# Late endosomal/lysosomal adaptor and MAPK and MTOR activator 1 (CELE_Y45G5AL.1), Caenorhabditis elegans

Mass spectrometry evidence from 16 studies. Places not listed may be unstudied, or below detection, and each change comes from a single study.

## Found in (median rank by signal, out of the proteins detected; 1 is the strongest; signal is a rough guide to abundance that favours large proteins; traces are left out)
  young adult [#1400 of 5400 (1 study)]
  whole organism [#1600 of 3800 (7 studies, 470 to 2100)]
  whole animal [#2000 of 5200 (2 studies, 2000 to 2100)]
  whole body [#2100 of 5100 (4 studies, 1800 to 3000)]
  intestine [#1500 of 2200 (1 study)]
  dauer larva [#1800 of 3100 (1 study)]
  gonad [#1800 of 2700 (1 study)]
  larva [#2000 of 3300 (1 study)]

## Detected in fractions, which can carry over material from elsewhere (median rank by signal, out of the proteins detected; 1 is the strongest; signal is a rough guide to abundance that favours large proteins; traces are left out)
  whole animal, polysomes [#580 of 2900 (1 study)]

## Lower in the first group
  day 6 vs day 0, wild type [insoluble protein aggregates from Caenorhabditis elegans]: 2.5-fold (n=3)

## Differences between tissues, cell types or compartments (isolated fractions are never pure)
  gonad vs intestine, single-worm tissue [Caenorhabditis elegans]: 3.9-fold lower (n=6)
  gonad vs intestine [Caenorhabditis elegans]: 4.5-fold lower (n=3)